Whole-cell proteome of human MCF-7 breast cancer cells after 24 h of FGF10 compared with untreated cells

FGF10 is a paracrine fibroblast growth factor that mainly activates the epithelial 'b' splice form of FGFR2, and to a lesser degree FGFR1b. Human MCF-7 breast cancer cells were stimulated with FGF10 for 24 hours and compared with unstimulated cells harvested at the same time.

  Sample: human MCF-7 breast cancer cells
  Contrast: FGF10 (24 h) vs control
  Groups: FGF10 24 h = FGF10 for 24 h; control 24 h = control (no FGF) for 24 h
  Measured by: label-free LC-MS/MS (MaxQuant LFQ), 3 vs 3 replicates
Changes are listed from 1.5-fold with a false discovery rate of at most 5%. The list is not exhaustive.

Of 4163 proteins compared, 1 was higher and none lower in “FGF10 24 h” than in “control 24 h”.

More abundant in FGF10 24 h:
  Neurosecretory protein VGF (VGF) [O15240]; 110-fold

The neurosecretory protein VGF, a gene switched on by growth-factor and ERK signalling, rises clearly. The response is much weaker than that seen with broadly acting FGFs such as FGF2.